**Scrib Protein scribble homolog in Mus musculus [Q80U72] (entries 1 to 177 of 354)**

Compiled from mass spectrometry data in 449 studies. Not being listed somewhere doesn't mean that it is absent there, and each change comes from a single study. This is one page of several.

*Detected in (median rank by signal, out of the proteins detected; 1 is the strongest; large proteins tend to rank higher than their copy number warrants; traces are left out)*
Th17 cells: #450 of 6000 (1 study)
activated CD4+ T cells: #550 of 4600 (2 studies, 470 to 620)
ML-1 cells: #670 of 7000 (1 study)
B16-F10 cells: #830 of 7400 (1 study)
glomeruli: #1000 of 9700 (1 study)
hepatoma cells: #940 of 8600 (1 study)
embryo head: #910 of 7400 (1 study)
spermatocytes: #930 of 7000 (1 study)
B16 cells: #860 of 5600 (1 study)
kidney glomerulus: #1200 of 8800 (1 study)
colon epithelium (Mus musculus with Citrobacter rodentium): #1100 of 6300 (1 study)
spermatogonia: #1100 of 5900 (2 studies)
distal colon: #1100 of 6000 (1 study)
fibroblasts: #1200 of 6400 (2 studies, 860 to 1600)
proximal colon: #1200 of 5900 (1 study)
lung fibroblasts: #1300 of 7100 (1 study)
cortical GFP-negative cells: #1100 of 4700 (1 study)
LM3 cells: #1200 of 5800 (1 study)
CGR8 cells: #1300 of 6000 (1 study)
podocytes: #1300 of 5500 (2 studies, 1200 to 1400)
Th2 cells: #1500 of 7200 (2 studies, 860 to 2200)
somites: #1600 of 7500 (1 study)
head: #1400 of 5800 (1 study)
saliva: #960 of 2700 (1 study)
C2C12 myotubes: #1100 of 3800 (3 studies, 320 to 2400)
pancreatic cancer cells: #1600 of 7100 (1 study)
mIMCD-3 cells: #1300 of 5100 (2 studies, 1100 to 1500)
spinal cord neural stem cells: #1400 of 5400 (1 study)
ileum: #1500 of 6100 (1 study)
intestinal epithelial cells: #1700 of 7300 (1 study)
hepatocytes: #1600 of 6600 (3 studies, 1400 to 2000)
KP-1 cells: #1200 of 3600 (1 study)
lung adenocarcinoma cells: #1500 of 5500 (1 study)
E0771 cells: #1600 of 6000 (1 study)
pluripotent stem cells: #1700 of 7000 (1 study)
MEF cells: #1500 of 5100 (1 study)
anterior presomitic mesoderm: #1800 of 7500 (1 study)
sublingual gland: #1300 of 3900 (1 study)
posterior presomitic mesoderm: #1800 of 7400 (1 study)
gastric epithelial cells: #1400 of 4400 (1 study)
kidney tubules: #1700 of 6100 (2 studies, 1500 to 1800)
iKras PDAC cells: #1500 of 5100 (1 study)
skin fibroblasts: #1600 of 5400 (1 study)
LLC cells: #1600 of 5500 (1 study)
testis: #1700 of 5900 (7 studies, 220 to 2800)
submandibular gland: #1400 of 3900 (1 study)
intestinal organoids: #1600 of 5300 (2 studies, 1400 to 1900)
naive CD4+ T cells: #1500 of 4500 (1 study)
J774A.1 cells: #1800 of 5900 (1 study)
embryo: #1700 of 5700 (1 study)
CLU177 cells: #1500 of 4100 (1 study)
colon epithelial cells: #1600 of 4700 (5 studies, 1000 to 1800)
alveolar type 2 cells: #1400 of 3700 (1 study)
gastruloids: #1700 of 5000 (1 study)
heart left ventricle: #1700 of 5100 (2 studies, 1200 to 2100)
NSC-34 cells: #1900 of 6300 (1 study)
cortical astrocytes: #1900 of 6500 (1 study)
Hoxb8 progenitor cells: #1600 of 4800 (1 study)
stomach: #2100 of 7700 (3 studies, 2000 to 2700)
embryonic cerebral cortex: #1900 of 6200 (2 studies, 1500 to 2200)
lymph node T cells: #2100 of 7000 (1 study)
Neuro-2a cells: #2100 of 6900 (3 studies, 1300 to 2500)
neocortex: #1800 of 5100 (1 study)
embryonic stem cells: #1800 of 5000 (24 studies, middle half 1500 to 2100)
nucleus pulposus: #1600 of 4300 (1 study)
intestinal crypts: #1500 of 3800 (2 studies, 1000 to 2100)
embryonic fibroblasts: #2000 of 6400 (21 studies, middle half 1600 to 2800)
blood progenitor cells: #2300 of 8300 (1 study)
neuroblastoma tumor: #2300 of 8200 (2 studies, 1800 to 2800)
neural stem cells: #1500 of 3600 (4 studies, 570 to 1900)
lung: #1900 of 5700 (18 studies, middle half 1600 to 2600)
kidney medullary cells: #1700 of 4200 (1 study)
Paneth cells (Mus musculus with Salmonella enterica): #1800 of 4600 (1 study)
liver endothelial cells: #1700 of 4100 (1 study)
thymus: #2300 of 7800 (3 studies, 1700 to 2600)
colon enterocytes: #1000 of 1500 (1 study)
Paneth cells: #1800 of 4600 (1 study)
NIH-3T3 cells: #2000 of 5700 (5 studies, 1100 to 2100)
immortalized macrophages: #1900 of 4900 (1 study)
pancreas: #2300 of 7000 (3 studies, 730 to 2900)
colon absorptive progenitor cells: #1100 of 1600 (1 study)
activated B cells: #2400 of 7800 (2 studies, 2300 to 2500)
lung tumor-derived cells: #1200 of 2000 (1 study)
glomerulus: #2000 of 5100 (4 studies, 1200 to 2700)
Y1 cells: #1600 of 3400 (1 study)
intestine: #2400 of 7600 (3 studies, 1600 to 2700)
kidney: #2100 of 5800 (18 studies, middle half 1800 to 2900)
Ba/F3 cells: #2000 of 5300 (2 studies, 1800 to 2200)
mesangial cells: #1600 of 3500 (1 study)
round spermatids: #2200 of 6100 (2 studies, 1500 to 2900)
colon crypt stem cells: #1100 of 1600 (1 study)
renal proximal tubule cells: #1300 of 2000 (1 study)
cardiac outflow tract: #2200 of 6200 (1 study)
C2C12 cells: #2200 of 6100 (2 studies, 2100 to 2300)
astrocytes: #2300 of 6800 (2 studies, 1700 to 3000)
B cells: #2300 of 6800 (2 studies, 800 to 3900)
lung tumor: #2100 of 5500 (1 study)
CD4+ T cells: #2400 of 7100 (7 studies, 2000 to 3700)
primary hepatocytes: #2000 of 4900 (2 studies, 970 to 3000)
large intestine: #2400 of 7300 (1 study)
bone marrow pro/pre-B cells: #1900 of 4200 (1 study)
GT1-7 cells: #1800 of 3700 (1 study)
pancreatic islets: #2500 of 7200 (4 studies, 2400 to 3000)
colon: #2000 of 4800 (7 studies, 340 to 2900)
glomerular endothelial cells: #1900 of 4000 (1 study)
KPK cells: #1800 of 3700 (1 study)
MPC3 cells: #1500 of 2500 (1 study)
paw skin: #2500 of 6900 (2 studies, 2400 to 2600)
jejunum: #2600 of 7600 (2 studies, 1700 to 3600)
bone marrow-derived macrophages: #2400 of 6300 (5 studies, 1800 to 3000)
N9 microglia: #2400 of 6300 (1 study)
thalamus: #2800 of 8800 (1 study)
heart: #2300 of 5900 (7 studies, 540 to 3600)
induced regulatory T cells: #1900 of 3800 (1 study)
ovary: #2600 of 6900 (2 studies, 1900 to 3200)
sciatic nerve: #2500 of 6400 (5 studies, 1300 to 3400)
retina: #2300 of 5400 (6 studies, 1200 to 3700)
AML12 cells: #2000 of 4100 (3 studies, 1700 to 2600)
bone marrow inflammatory monocytes: #2500 of 6700 (1 study)
pancreatic cancer organoids: #2300 of 5100 (1 study)
liver: #2300 of 5400 (56 studies, middle half 1900 to 3000)
muscle: #1900 of 3500 (1 study)
MutuDC cells: #2600 of 6400 (1 study)
forebrain: #2800 of 7600 (1 study)
tail tendon: #1600 of 2300 (1 study)
Hepa 1-6 cells: #2900 of 7800 (1 study)
visceral adipose tissue: #2600 of 6300 (2 studies, 2200 to 3000)
muscle stem cells: #2500 of 5900 (2 studies, 2000 to 3000)
retinal progenitor cells: #2300 of 4700 (1 study)
immortalized bone marrow-derived macrophages: #2500 of 5700 (2 studies, 2100 to 3000)
dorsal root ganglion: #3000 of 7900 (3 studies, 2700 to 4100)
γδT17 cells: #2700 of 6100 (1 study)
small intestine: #2700 of 6000 (2 studies, 2500 to 2800)
liver sinusoidal endothelial cells: #2800 of 6500 (1 study)
spleen: #3000 of 7500 (9 studies, middle half 2300 to 3800)
tenocytes: #2700 of 6200 (1 study)
subcutaneous adipose tissue: #2700 of 6200 (2 studies, 2500 to 3000)
neural retina: #2700 of 6200 (2 studies, 2200 to 3300)
microglia: #2700 of 6000 (4 studies, 1400 to 6700)
AML cells: #2600 of 5600 (1 study)
cortical neurons (Mus musculus with West Nile virus): #2500 of 4800 (1 study)
mast cells: #2900 of 6600 (1 study)
RAW264.7 cells: #2600 of 5300 (3 studies, 1600 to 3300)
BMA3.1A7 cells: #2600 of 5500 (1 study)
fetal liver HSPCs: #2000 of 3300 (1 study)
cancer-associated fibroblasts: #2700 of 5500 (1 study)
cortical thymic epithelial cells: #1900 of 2900 (1 study)
preMegE bone marrow progenitors: #2300 of 4200 (1 study)
MIN6 cells: #3300 of 8300 (1 study)
spleen B cells: #2800 of 5900 (2 studies, 2700 to 3000)
brown adipose tissue: #2900 of 6000 (4 studies, 2300 to 3300)
NCU10K cells: #2200 of 3600 (1 study)
preCFU-E bone marrow progenitors: #2500 of 4400 (1 study)
bEnd.3 cells: #2700 of 5300 (2 studies, 2400 to 3100)
small intestine epithelium: #2400 of 4200 (2 studies)
calvaria: #2500 of 4600 (1 study)
gonadal adipose tissue: #3000 of 6400 (1 study)
T cells: #3100 of 6800 (2 studies, 2900 to 3300)
brain endothelial cells: #2100 of 3100 (3 studies, 2100 to 3100)
primary myoblasts: #2700 of 5000 (2 studies, 2300 to 3100)
hypothalamus: #3200 of 7100 (3 studies, 2900 to 3400)
MH22a cells: #3100 of 6300 (1 study)
blastocyst: #2600 of 4400 (3 studies, 2000 to 4100)
granulosa cells: #2200 of 3200 (1 study)
pancreatic epithelial cells: #2900 of 5400 (1 study)
Hoxb8-derived neutrophils: #2500 of 3900 (1 study)
striatum: #3500 of 7800 (3 studies, 2500 to 3900)
primary neurons: #3800 of 9200 (1 study)
diaphragm: #3100 of 6100 (1 study)
cortical neurons: #3100 of 5800 (6 studies, 2000 to 3200)
subcutaneous white adipose tissue: #3200 of 6100 (3 studies, 3100 to 3900)
oocytes: #2800 of 4700 (2 studies, 2400 to 3200)
femur: #3200 of 6200 (1 study)
forearm bone: #3300 of 6400 (1 study)
sperm: #2700 of 4200 (1 study)
spinal cord stem cell cultures: #2900 of 4900 (1 study)
blood basophils: #2500 of 3700 (1 study)